Proteins of extracellular vesicles released by human LoVo colorectal cancer cells (rows 1–393 of 1968)

LoVo is a human colorectal adenocarcinoma cell line derived from a metastasis. Vesicles were pelleted at 100,000 g from concentrated 18-hour conditioned medium after a 20,000 g clearing spin. The cells were untreated controls in a study of lipopolysaccharide effects on colorectal cancer cell secretion.

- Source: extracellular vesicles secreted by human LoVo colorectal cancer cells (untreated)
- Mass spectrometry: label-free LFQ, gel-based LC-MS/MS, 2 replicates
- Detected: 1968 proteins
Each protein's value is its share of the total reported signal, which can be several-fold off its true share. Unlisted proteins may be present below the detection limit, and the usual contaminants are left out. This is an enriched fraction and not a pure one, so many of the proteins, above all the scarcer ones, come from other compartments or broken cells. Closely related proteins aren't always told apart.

rank	symbol	protein_name	amount (ppm)	seen_in
1	PKM/PKLR	Pyruvate kinase PKM	32000	2/2
2	H1-4	Histone H1.4	26000	2/2
3	HSP90AB1/HSP90AB3P	Heat shock protein HSP 90-beta	21000	2/2
4	GAPDH/GAPDHS	Glyceraldehyde-3-phosphate dehydrogenase	18000	2/2
5	HSPA8	Heat shock cognate 71 kDa protein	18000	2/2
6	FASN	Fatty acid synthase	17000	2/2
7	ENO1	Alpha-enolase	17000	2/2
8	SERPINE2	Glia-derived nexin	16000	2/2
9	H1-5	Histone H1.5	15000	2/2
10	KRT18	Keratin, type I cytoskeletal 18	14000	2/2
11	CLTC	Clathrin heavy chain 1	12000	2/2
12	LGALS3BP	Galectin-3-binding protein	10000	2/2
13	H4C1	Histone H4	9100	2/2
14	SDCBP	Syntenin-1	8500	2/2
15	FLNB	Filamin-B	8400	2/2
16	ANXA2/ANXA2P2	Annexin A2	8400	2/2
17	PDCD6IP	Programmed cell death 6-interacting protein	8200	2/2
18	LDHB/LDHC	L-lactate dehydrogenase B chain	8000	2/2
19	YWHAZ	14-3-3 protein zeta/delta	8000	2/2
20	RPS27A/UBA52	Ubiquitin-ribosomal protein eS31 fusion protein	7700	2/2
21	EEF2	Elongation factor 2	7100	2/2
22	ALDOA	Fructose-bisphosphate aldolase A	7000	2/2
23	EEF1A1/EEF1A1P5	Elongation factor 1-alpha 1	6900	2/2
24	H2BC14/H2BC15/H2BC9/…	Histone H2B type 1-M	6600	2/2
25	EPCAM	Epithelial cell adhesion molecule	6500	2/2
26	LMNA	Prelamin-A/C	6000	2/2
27	LDHA	L-lactate dehydrogenase A chain	5700	2/2
28	H3C15/H3-3A/H3-4/…	Histone H3.2	5600	2/2
29	ACTN4	Alpha-actinin-4	5500	2/2
30	H2AC14/H2AC12/H2AC18/…	Histone H2A type 1-J	5400	2/2
31	TOP1/TOP1MT	DNA topoisomerase 1	5200	2/2
32	PPIA/PPIAL4A/PPIAL4D	Peptidyl-prolyl cis-trans isomerase A	5200	2/2
33	PGK1	Phosphoglycerate kinase 1	5200	2/2
34	S100A6	Protein S100-A6	5000	2/2
35	PCSK9	Proprotein convertase subtilisin/kexin type 9	4900	2/2
36	CD59	CD59 glycoprotein	4900	2/2
37	B2M	Beta-2-microglobulin	4800	2/2
38	CSE1L	Exportin-2	4700	2/2
39	TCP1	T-complex protein 1 subunit alpha	4600	2/2
40	HSP90AA1/HSP90AA2P/HSP90AA4P	Heat shock protein HSP 90-alpha	4600	2/2
41	ATP1A1	Sodium/potassium-transporting ATPase subunit alpha-1	4500	2/2
42	CFL1	Cofilin-1	4500	2/2
43	CCT8	T-complex protein 1 subunit theta	4400	2/2
44	MVP	Major vault protein	4200	2/2
45	TKT	Transketolase	4100	2/2
46	MYH9/ACIN1	Myosin-9	4100	2/2
47	CCT2	T-complex protein 1 subunit beta	4100	2/2
48	EZR	Ezrin	4000	2/2
49	TUBB4B	Tubulin beta-4B chain	3900	2/2
50	MACROH2A1	Core histone macro-H2A.1	3900	2/2
51	PRDX1	Peroxiredoxin-1	3700	2/2
52	CD9	CD9 antigen	3600	2/2
53	JUP	Junction plakoglobin	3600	2/2
54	PDIA3	Protein disulfide-isomerase A3	3600	2/2
55	CCT3	T-complex protein 1 subunit gamma	3600	2/2
56	RPS3A	Small ribosomal subunit protein eS1	3500	2/2
57	HSPA1A	Heat shock 70 kDa protein 1A/1B	3500	2/2
58	LYZ	Lysozyme C	3300	2/2
59	ITGA6	Integrin alpha-6	3200	2/2
60	PRKDC	DNA-dependent protein kinase catalytic subunit	3200	2/2
61	YWHAE	14-3-3 protein epsilon	3100	2/2
62	IQGAP1	Ras GTPase-activating-like protein IQGAP1	3000	2/2
63	HSP90B1/HSP90B2P	Endoplasmin	2900	2/2
64	RAC1	Ras-related C3 botulinum toxin substrate 1	2900	2/2
65	RPS11	Small ribosomal subunit protein uS17	2900	2/2
66	PTGFRN	Prostaglandin F2 receptor negative regulator	2800	2/2
67	HSPA5	Endoplasmic reticulum chaperone BiP	2700	2/2
68	NPM1	Nucleophosmin	2700	2/2
69	VCP	Transitional endoplasmic reticulum ATPase	2700	2/2
70	RPL7A	Large ribosomal subunit protein eL8	2700	2/2
71	CCT7	T-complex protein 1 subunit eta	2600	2/2
72	CD44	CD44 antigen	2600	2/2
73	RAP2B	Ras-related protein Rap-2b	2600	2/2
74	TAGLN2/TAGLN3	Transgelin-2	2600	2/2
75	FLNA	Filamin-A	2600	2/2
76	RPL4	Large ribosomal subunit protein uL4	2600	2/2
77	ITGB4	Integrin beta-4	2600	2/2
78	GPI	Glucose-6-phosphate isomerase	2500	2/2
79	S100A10	Protein S100-A10	2500	2/2
80	SLC3A2	Amino acid transporter heavy chain SLC3A2	2500	2/2
81	MSN	Moesin	2500	2/2
82	HNRNPA1	Heterogeneous nuclear ribonucleoprotein A1	2500	2/2
83	AHCY	Adenosylhomocysteinase	2500	2/2
84	CHMP2A	Charged multivesicular body protein 2a	2400	1/2
85	XRCC6	X-ray repair cross-complementing protein 6	2400	2/2
86	TPI1	Triosephosphate isomerase	2400	2/2
87	PDCD6	Programmed cell death protein 6	2400	2/2
88	PFN1	Profilin-1	2400	2/2
89	NCL	Nucleolin	2400	2/2
90	CCT5	T-complex protein 1 subunit epsilon	2400	2/2
91	XRCC5	X-ray repair cross-complementing protein 5	2400	2/2
92	AGRN	Agrin	2400	2/2
93	TSPAN8	Tetraspanin-8	2400	2/2
94	RAP1B/RAP1BL	Ras-related protein Rap-1b	2300	2/2
95	HSPD1	60 kDa heat shock protein, mitochondrial	2300	2/2
96	EPRS1	Bifunctional glutamate/proline--tRNA ligase	2300	2/2
97	HSPG2	Basement membrane-specific heparan sulfate proteoglycan core protein	2300	2/2
98	CCT4	T-complex protein 1 subunit delta	2300	2/2
99	PARP1	Poly [ADP-ribose] polymerase 1	2200	2/2
100	CLIC1	Chloride intracellular channel protein 1	2200	2/2
101	PA2G4	Proliferation-associated protein 2G4	2200	2/2
102	BSG	Basigin	2200	2/2
103	CLDN3/CLDN9/CLDN6	Claudin-3	2200	2/2
104	HNRNPC/HNRNPCL1	Heterogeneous nuclear ribonucleoproteins C1/C2	2200	2/2
105	SERPINB5	Serpin B5	2200	2/2
106	UBA1	Ubiquitin-like modifier-activating enzyme 1	2200	2/2
107	ANXA4	Annexin A4	2100	2/2
108	LAMC1	Laminin subunit gamma-1	2100	2/2
109	RPSA	Small ribosomal subunit protein uS2	2100	2/2
110	FAT1	Protocadherin Fat 1	2100	2/2
111	YBX1	Y-box-binding protein 1	2000	2/2
112	GANAB	Neutral alpha-glucosidase AB	2000	2/2
113	SPON1	Spondin-1	1900	2/2
114	LAMA5	Laminin subunit alpha-5	1900	2/2
115	YWHAG	14-3-3 protein gamma	1900	2/2
116	MMP7	Matrilysin	1900	2/2
117	GNB2/GNB4/GNB3	Guanine nucleotide-binding protein G(I)/G(S)/G(T) subunit beta-2	1900	2/2
118	PSAP	Prosaposin	1900	2/2
119	CTNNA1/CTNNA3	Catenin alpha-1	1900	2/2
120	MTHFD1	C-1-tetrahydrofolate synthase, cytoplasmic	1800	2/2
121	AARS1	Alanine--tRNA ligase, cytoplasmic	1800	2/2
122	EEF1G	Elongation factor 1-gamma	1800	2/2
123	NME2	Nucleoside diphosphate kinase B	1800	2/2
124	DKK1/DKK2	Dickkopf-related protein 1	1800	2/2
125	YWHAB	14-3-3 protein beta/alpha	1700	2/2
126	ALPP	Alkaline phosphatase, placental type	1700	2/2
127	SLC16A1	Monocarboxylate transporter 1	1700	2/2
128	ADAM10	Disintegrin and metalloproteinase domain-containing protein 10	1700	2/2
129	EIF4A1	Eukaryotic initiation factor 4A-I	1700	2/2
130	CCT6A	T-complex protein 1 subunit zeta	1700	2/2
131	HNRNPD	Heterogeneous nuclear ribonucleoprotein D0	1700	2/2
132	RPL7	Large ribosomal subunit protein uL30	1700	2/2
133	ACLY	ATP-citrate synthase	1700	2/2
134	ASS1	Argininosuccinate synthase	1700	2/2
135	RPL13	Large ribosomal subunit protein eL13	1700	2/2
136	RPL5	Large ribosomal subunit protein uL18	1600	2/2
137	EPS8	Epidermal growth factor receptor kinase substrate 8	1600	2/2
138	MYL6	Myosin light polypeptide 6	1600	2/2
139	CAND1/CAND2	Cullin-associated NEDD8-dissociated protein 1	1600	2/2
140	RAN	GTP-binding nuclear protein Ran	1600	2/2
141	H1-2/H1-1/H1-6	Histone H1.2	1600	1/2
142	RPS2	Small ribosomal subunit protein uS5	1600	2/2
143	DHX9	ATP-dependent RNA helicase A	1600	2/2
144	HSPA4	Heat shock 70 kDa protein 4	1600	2/2
145	DPP4	Dipeptidyl peptidase 4	1600	2/2
146	PLEC	Plectin	1600	2/2
147	GDI2	Rab GDP dissociation inhibitor beta	1600	2/2
148	RPS3	Small ribosomal subunit protein uS3	1500	2/2
149	RPS6	Small ribosomal subunit protein eS6	1500	2/2
150	TGFBI	Transforming growth factor-beta-induced protein ig-h3	1500	2/2
151	SFN	14-3-3 protein sigma	1500	2/2
152	THBS1	Thrombospondin-1	1500	2/2
153	VCL	Vinculin	1500	2/2
154	RPL3/RPL3L	Large ribosomal subunit protein uL3	1500	2/2
155	HNRNPK	Heterogeneous nuclear ribonucleoprotein K	1500	2/2
156	LAMB1	Laminin subunit beta-1	1400	2/2
157	STIP1	Stress-induced-phosphoprotein 1	1400	2/2
158	RPLP0/RPLP0P6	Large ribosomal subunit protein uL10	1400	2/2
159	HNRNPU	Heterogeneous nuclear ribonucleoprotein U	1400	2/2
160	RPS18	Small ribosomal subunit protein uS13	1400	2/2
161	TPM3	Tropomyosin alpha-3 chain	1400	2/2
162	CLEC3A	C-type lectin domain family 3 member A	1400	2/2
163	HNRNPA2B1	Heterogeneous nuclear ribonucleoproteins A2/B1	1400	2/2
164	S100A11	Protein S100-A11	1400	2/2
165	CRABP2	Cellular retinoic acid-binding protein 2	1400	2/2
166	SRI	Sorcin	1300	2/2
167	ANXA1	Annexin A1	1300	2/2
168	RACK1	Small ribosomal subunit protein RACK1	1300	2/2
169	CEMIP	Cell migration-inducing and hyaluronan-binding protein	1300	2/2
170	RAB11B/RAB11A	Ras-related protein Rab-11B	1300	2/2
171	RAB7A	Ras-related protein Rab-7a	1300	2/2
172	GCNT3	Beta-1,3-galactosyl-O-glycosyl-glycoprotein beta-1,6-N-acetylglucosaminyltransferase 3	1300	2/2
173	GDF15	Growth/differentiation factor 15	1300	2/2
174	RPS4X	Small ribosomal subunit protein eS4, X isoform	1300	2/2
175	GFPT1	Glutamine--fructose-6-phosphate aminotransferase [isomerizing] 1	1300	2/2
176	ILF3	Interleukin enhancer-binding factor 3	1300	2/2
177	RPL8	Large ribosomal subunit protein uL2	1200	2/2
178	CDH1	Cadherin-1	1200	2/2
179	WDR1	WD repeat-containing protein 1	1200	2/2
180	FKBP4	Peptidyl-prolyl cis-trans isomerase FKBP4	1200	2/2
181	PABPC1/PABPC3/PABPC5	Polyadenylate-binding protein 1	1200	2/2
182	CD81	CD81 antigen	1200	2/2
183	CTNNB1	Catenin beta-1	1200	2/2
184	HEXB	Beta-hexosaminidase subunit beta	1200	2/2
185	CHMP1B	Charged multivesicular body protein 1b	1200	1/2
186	ANXA11	Annexin A11	1200	2/2
187	RRAS	Ras-related protein R-Ras	1100	2/2
188	LGALS3	Galectin-3	1100	2/2
189	ATIC	Bifunctional purine biosynthesis protein ATIC	1100	2/2
190	ANXA5	Annexin A5	1100	2/2
191	RPL14	Large ribosomal subunit protein eL14	1100	2/2
192	PAICS	Bifunctional phosphoribosylaminoimidazole carboxylase/phosphoribosylaminoimidazole succinocarboxamide synthetase	1100	2/2
193	RPL28	Large ribosomal subunit protein eL28	1100	2/2
194	PGAM1/PGAM4/PGAM2	Phosphoglycerate mutase 1	1100	2/2
195	SLC7A5	Large neutral amino acids transporter small subunit 1	1100	2/2
196	C3	Complement C3	1100	2/2
197	RAB1B/RAB1C	Ras-related protein Rab-1B	1000	2/2
198	CLSTN1	Calsyntenin-1	1000	2/2
199	RPS26/RPS26P11	Small ribosomal subunit protein eS26	1000	2/2
200	DARS1	Aspartate--tRNA ligase, cytoplasmic	1000	2/2
201	ITGB1	Integrin beta-1	1000	2/2
202	GNAI2/GNAT1/GNAT2/…	Guanine nucleotide-binding protein G(i) subunit alpha-2	1000	2/2
203	YWHAQ	14-3-3 protein theta	1000	2/2
204	HNRNPL	Heterogeneous nuclear ribonucleoprotein L	1000	2/2
205	PYGB	Glycogen phosphorylase, brain form	1000	2/2
206	DDX39B	Spliceosome RNA helicase DDX39B	1000	2/2
207	RPL18	Large ribosomal subunit protein eL18	1000	2/2
208	PHGDH	D-3-phosphoglycerate dehydrogenase	1000	2/2
209	IST1	IST1 homolog	1000	2/2
210	TLN1	Talin-1	1000	2/2
211	PCBP1/PCBP4	Poly(rC)-binding protein 1	1000	2/2
212	KPNB1	Importin subunit beta-1	990	2/2
213	TFRC/TFR2	Transferrin receptor protein 1	990	2/2
214	RUVBL2	RuvB-like 2	960	2/2
215	CAP1/CAP2	Adenylyl cyclase-associated protein 1	960	2/2
216	DYNC1H1	Cytoplasmic dynein 1 heavy chain 1	960	2/2
217	CAD	Multifunctional protein CAD	950	2/2
218	COCH	Cochlin	950	2/2
219	PLBD1	Phospholipase B-like 1	940	2/2
220	PGD	6-phosphogluconate dehydrogenase, decarboxylating	930	2/2
221	GSTP1	Glutathione S-transferase P	930	2/2
222	RPS7	Small ribosomal subunit protein eS7	930	2/2
223	MITD1	MIT domain-containing protein 1	930	1/2
224	SLC1A5	Neutral amino acid transporter B(0)	920	2/2
225	PSMD2	26S proteasome non-ATPase regulatory subunit 2	920	2/2
226	RUVBL1	RuvB-like 1	910	2/2
227	SYNCRIP	Heterogeneous nuclear ribonucleoprotein Q	910	2/2
228	PLSCR1	Phospholipid scramblase 1	910	2/2
229	DSG2	Desmoglein-2	890	2/2
230	CDC42/RHOJ/RHOQ	Cell division control protein 42 homolog	890	2/2
231	PCNA	Proliferating cell nuclear antigen	890	2/2
232	MDH2	Malate dehydrogenase, mitochondrial	880	2/2
233	TARS1/TARS2	Threonine--tRNA ligase 1, cytoplasmic	880	2/2
234	DDX17	Probable ATP-dependent RNA helicase DDX17	880	2/2
235	RPL17	Large ribosomal subunit protein uL22	870	2/2
236	PPP2R1A	Serine/threonine-protein phosphatase 2A 65 kDa regulatory subunit A alpha isoform	870	2/2
237	PLOD3	Multifunctional procollagen lysine hydroxylase and glycosyltransferase LH3	870	2/2
238	RPS8	Small ribosomal subunit protein eS8	870	2/2
239	PSMD11	26S proteasome non-ATPase regulatory subunit 11	860	2/2
240	SF3B3	Splicing factor 3B subunit 3	860	2/2
241	RPL10A	Large ribosomal subunit protein uL1	860	2/2
242	CST3	Cystatin-C	850	2/2
243	EPHA2	Ephrin type-A receptor 2	850	2/2
244	P4HB	Protein disulfide-isomerase	850	2/2
245	SFPQ	Splicing factor, proline- and glutamine-rich	840	2/2
246	GNB1	Guanine nucleotide-binding protein G(I)/G(S)/G(T) subunit beta-1	840	2/2
247	CLIC4/CLIC2	Chloride intracellular channel protein 4	830	2/2
248	RPS14	Small ribosomal subunit protein uS11	830	2/2
249	SND1	Staphylococcal nuclease domain-containing protein 1	820	2/2
250	ARPC3	Actin-related protein 2/3 complex subunit 3	820	2/2
251	IPO5	Importin-5	820	2/2
252	DDB1	DNA damage-binding protein 1	810	2/2
253	STRAP	Serine-threonine kinase receptor-associated protein	810	2/2
254	GSN/DNAI7	Gelsolin	800	2/2
255	PTBP1	Polypyrimidine tract-binding protein 1	800	2/2
256	AP2B1	AP-2 complex subunit beta	800	2/2
257	DSP	Desmoplakin	800	2/2
258	TAX1BP1	Tax1-binding protein 1	790	2/2
259	EIF2S3/EIF2S3B	Eukaryotic translation initiation factor 2 subunit 3	790	2/2
260	LTA4H	Leukotriene A-4 hydrolase	790	2/2
261	CLTA	Clathrin light chain A	790	2/2
262	RAB10/RAB15	Ras-related protein Rab-10	780	2/2
263	IDH1	Isocitrate dehydrogenase [NADP] cytoplasmic	780	2/2
264	RPS16	Small ribosomal subunit protein uS9	760	2/2
265	RARS1	Arginine--tRNA ligase, cytoplasmic	750	2/2
266	CHMP1A	Charged multivesicular body protein 1a	750	2/2
267	HNRNPF	Heterogeneous nuclear ribonucleoprotein F	750	2/2
268	SNRNP200	U5 small nuclear ribonucleoprotein 200 kDa helicase	740	2/2
269	PPP1CA	Serine/threonine-protein phosphatase PP1-alpha catalytic subunit	740	2/2
270	KIF5B/KIF5A	Kinesin-1 heavy chain	730	2/2
271	ST14	Suppressor of tumorigenicity 14 protein	730	2/2
272	GNAS	Guanine nucleotide-binding protein G(s) subunit alpha isoforms short	730	2/2
273	SQSTM1	Sequestosome-1	730	2/2
274	IARS1	Isoleucine--tRNA ligase, cytoplasmic	730	2/2
275	RPL26	Large ribosomal subunit protein uL24	720	2/2
276	ARF1/ARF3	ADP-ribosylation factor 1	720	2/2
277	CDH17	Cadherin-17	720	2/2
278	MYOF	Myoferlin	710	2/2
279	CAPZB	F-actin-capping protein subunit beta	710	2/2
280	LSR	Lipolysis-stimulated lipoprotein receptor	700	2/2
281	CTSD	Cathepsin D	690	2/2
282	TUBB/TUBB8B	Tubulin beta chain	690	2/2
283	ATP1B3	Sodium/potassium-transporting ATPase subunit beta-3	690	2/2
284	CORO1C/CORO6	Coronin-1C	690	2/2
285	YWHAH	14-3-3 protein eta	690	2/2
286	HMGB1/HMGB1P1	High mobility group protein B1	670	2/2
287	PLOD1	Procollagen-lysine,2-oxoglutarate 5-dioxygenase 1	670	2/2
288	RNH1	Ribonuclease inhibitor	670	2/2
289	GARS1	Glycine--tRNA ligase	670	2/2
290	DHX15	ATP-dependent RNA helicase DHX15	660	2/2
291	H1-0	Histone H1.0	660	2/2
292	NPEPPS/NPEPPSL1	Puromycin-sensitive aminopeptidase	660	2/2
293	VARS1	Valine--tRNA ligase	650	2/2
294	TALDO1	Transaldolase	650	2/2
295	LARS1	Leucine--tRNA ligase, cytoplasmic	640	2/2
296	UBE2V1	Ubiquitin-conjugating enzyme E2 variant 1	640	2/2
297	RPS13	Small ribosomal subunit protein uS15	630	2/2
298	PPA1	Inorganic pyrophosphatase	620	2/2
299	RPL10/RPL10L	Large ribosomal subunit protein uL16	620	2/2
300	PEBP1	Phosphatidylethanolamine-binding protein 1	620	2/2
301	FDPS	Farnesyl pyrophosphate synthase	620	2/2
302	APRT	Adenine phosphoribosyltransferase	610	2/2
303	COPA	Coatomer subunit alpha	610	2/2
304	H1-10	Histone H1.10	610	2/2
305	RHOA	Transforming protein RhoA	600	2/2
306	RPS9	Small ribosomal subunit protein uS4	600	2/2
307	FUBP1	Far upstream element-binding protein 1	600	2/2
308	PFKP	ATP-dependent 6-phosphofructokinase, platelet type	600	2/2
309	USO1/DENND4C	General vesicular transport factor p115	590	2/2
310	EFNB1	Ephrin-B1	590	2/2
311	KRAS	GTPase KRas	590	2/2
312	NQO1	NAD(P)H dehydrogenase [quinone] 1	590	1/2
313	PSME1	Proteasome activator complex subunit 1	580	2/2
314	SORD	Sorbitol dehydrogenase	580	2/2
315	DSTN	Destrin	580	2/2
316	SLC12A2/SLC12A1	Solute carrier family 12 member 2	580	2/2
317	EEF1D	Elongation factor 1-delta	570	2/2
318	CHMP2B	Charged multivesicular body protein 2b	570	2/2
319	NUMA1	Nuclear mitotic apparatus protein 1	570	2/2
320	GRN	Progranulin	570	2/2
321	MDH1	Malate dehydrogenase, cytoplasmic	560	2/2
322	OLA1	Obg-like ATPase 1	560	2/2
323	TSG101	Tumor susceptibility gene 101 protein	550	2/2
324	FGFBP1	Fibroblast growth factor-binding protein 1	540	2/2
325	VPS35	Vacuolar protein sorting-associated protein 35	540	2/2
326	IGSF8	Immunoglobulin superfamily member 8	540	2/2
327	RPS27	Small ribosomal subunit protein eS27	540	2/2
328	S100P	Protein S100-P	540	2/2
329	ACTN1	Alpha-actinin-1	540	2/2
330	CHMP3	Charged multivesicular body protein 3	540	1/2
331	PRDX2	Peroxiredoxin-2	540	2/2
332	SPINK1	Serine protease inhibitor Kazal-type 1	530	2/2
333	QSOX1	Sulfhydryl oxidase 1	530	2/2
334	SF3B1	Splicing factor 3B subunit 1	530	2/2
335	HSPA9	Stress-70 protein, mitochondrial	530	2/2
336	RAB6A	Ras-related protein Rab-6A	530	2/2
337	UGDH	UDP-glucose 6-dehydrogenase	530	2/2
338	ACTR3	Actin-related protein 3	530	2/2
339	CLDN4	Claudin-4	520	2/2
340	PRMT1	Protein arginine N-methyltransferase 1	520	2/2
341	LGMN	Legumain	520	2/2
342	DPYSL2	Dihydropyrimidinase-related protein 2	520	2/2
343	SNRPD2	Small nuclear ribonucleoprotein Sm D2	510	2/2
344	PSMC2	26S proteasome regulatory subunit 7	510	2/2
345	RPL13A/RPL13AP3	Large ribosomal subunit protein uL13	510	2/2
346	KARS1	Lysine--tRNA ligase	500	2/2
347	LAMC2	Laminin subunit gamma-2	500	2/2
348	MET	Hepatocyte growth factor receptor	500	2/2
349	IGF2R	Cation-independent mannose-6-phosphate receptor	500	2/2
350	TINAGL1	Tubulointerstitial nephritis antigen-like	500	2/2
351	SPTBN1	Spectrin beta chain, non-erythrocytic 1	500	2/2
352	PRPF19	Pre-mRNA-processing factor 19	500	2/2
353	RPL15	Large ribosomal subunit protein eL15	490	2/2
354	BUB3	Mitotic checkpoint protein BUB3	490	2/2
355	CIB1	Calcium and integrin-binding protein 1	490	2/2
356	HS3ST1	Heparan sulfate glucosamine 3-O-sulfotransferase 1	490	2/2
357	VPS28	Vacuolar protein sorting-associated protein 28 homolog	490	2/2
358	LMAN2	Vesicular integral-membrane protein VIP36	490	2/2
359	TIMP1	Metalloproteinase inhibitor 1	490	2/2
360	SUPT16H	FACT complex subunit SPT16	480	2/2
361	F11R	Junctional adhesion molecule A	480	2/2
362	GNAI3	Guanine nucleotide-binding protein G(i) subunit alpha-3	480	2/2
363	COL6A1	Collagen alpha-1(VI) chain	480	2/2
364	RARRES1	Retinoic acid receptor responder protein 1	480	2/2
365	NUDC	Nuclear migration protein nudC	480	2/2
366	MFGE8	Lactadherin	470	2/2
367	HNRNPH1	Heterogeneous nuclear ribonucleoprotein H	470	2/2
368	PFAS	Phosphoribosylformylglycinamidine synthase	470	2/2
369	LGALS4	Galectin-4	470	2/2
370	DPYSL5	Dihydropyrimidinase-related protein 5	470	1/2
371	H1-3	Histone H1.3	470	2/2
372	ABCE1	ATP-binding cassette sub-family E member 1	460	2/2
373	PDIA6	Protein disulfide-isomerase A6	450	2/2
374	EIF4A3	Eukaryotic initiation factor 4A-III	450	2/2
375	PLP2	Proteolipid protein 2	450	2/2
376	NHERF1	Na(+)/H(+) exchange regulatory cofactor NHE-RF1	450	2/2
377	CYFIP1	Cytoplasmic FMR1-interacting protein 1	450	2/2
378	FKBP1A/FKBP1C	Peptidyl-prolyl cis-trans isomerase FKBP1A	440	2/2
379	RPL11	Large ribosomal subunit protein uL5	440	2/2
380	RAB35/RAB30/RAB37	Ras-related protein Rab-35	440	2/2
381	RPA1	Replication protein A 70 kDa DNA-binding subunit	440	2/2
382	EIF2S1	Eukaryotic translation initiation factor 2 subunit 1	440	2/2
383	GCN1	Stalled ribosome sensor GCN1	440	2/2
384	QARS1	Glutamine--tRNA ligase	440	2/2
385	PSMC5	26S proteasome regulatory subunit 8	440	2/2
386	CPNE3	Copine-3	440	2/2
387	RPL32	Large ribosomal subunit protein eL32	430	2/2
388	NOP56	Nucleolar protein 56	430	2/2
389	PROM1	Prominin-1	430	2/2
390	EIF3A	Eukaryotic translation initiation factor 3 subunit A	430	2/2
391	RPS12	Small ribosomal subunit protein eS12	430	2/2
392	AHNAK	Neuroblast differentiation-associated protein AHNAK	430	2/2
393	CKMT1A	Creatine kinase U-type, mitochondrial	430	2/2

The vesicle markers syntenin-1, ALIX, clathrin heavy chain, CD59 and EpCAM are present. Linker histones H1.4 and H1.5 and the core histones also rank high, a sign that the high-speed pellet contains chromatin-derived material as well as vesicles.